# Cricetulus griseus I79_003169 (Reticulocalbin-1)

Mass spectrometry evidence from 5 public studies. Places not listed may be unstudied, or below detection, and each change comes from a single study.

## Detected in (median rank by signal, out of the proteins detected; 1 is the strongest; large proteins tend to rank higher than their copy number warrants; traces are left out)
  CHO-K1GS cells | no. 340 of 4700 (1 study)
  CHO-K1 cells | no. 510 of 3700 (4 studies, 380 to 710)

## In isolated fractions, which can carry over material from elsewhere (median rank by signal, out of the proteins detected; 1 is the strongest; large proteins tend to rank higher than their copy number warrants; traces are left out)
  CHO cells, subcellular fractions pooled | no. 610 of 4600 (1 study)